Myf6, Myogenic factor 6, Mus musculus [P15375]

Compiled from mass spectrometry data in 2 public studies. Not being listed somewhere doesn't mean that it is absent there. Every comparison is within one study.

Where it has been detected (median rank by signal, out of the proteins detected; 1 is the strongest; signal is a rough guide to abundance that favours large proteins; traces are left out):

- 4-cell embryo; no. 810 of 2000 (1 study)

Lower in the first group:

- wild-type C. rodentium-attached cells (6 dpi) vs uninfected — EpCAM+ colonic epithelial cells sorted from distal colon of C57BL/6 mice — 2.5x (n=3)
- CRM12 C. rodentium-attached cells (6 dpi) vs uninfected — EpCAM+ colonic epithelial cells sorted from distal colon of C57BL/6 mice — 2.2x (n=3)